Title: BT_0905, Tetratricopeptide repeat protein in Bacteroides thetaiotaomicron [Q8A9B0]

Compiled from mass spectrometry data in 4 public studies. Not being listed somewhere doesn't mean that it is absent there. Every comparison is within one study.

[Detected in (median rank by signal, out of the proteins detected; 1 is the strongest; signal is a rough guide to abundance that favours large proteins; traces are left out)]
cultured cells (Bacteroides thetaiotaomicron with Agathobacter rectalis) [no. 510 of 2000 (1 study)]
cultured cells [no. 590 of 2000 (3 studies, 490 to 790)]

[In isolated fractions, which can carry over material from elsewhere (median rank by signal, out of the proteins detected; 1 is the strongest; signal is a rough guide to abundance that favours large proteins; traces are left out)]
cultured cells, membranes [no. 290 of 3200 (1 study)]

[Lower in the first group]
egg-white protein vs glucose as sole carbon source [Bacteroides thetaiotaomicron VPI-5482 cultures in minimal medium]: 2.2x (n=3)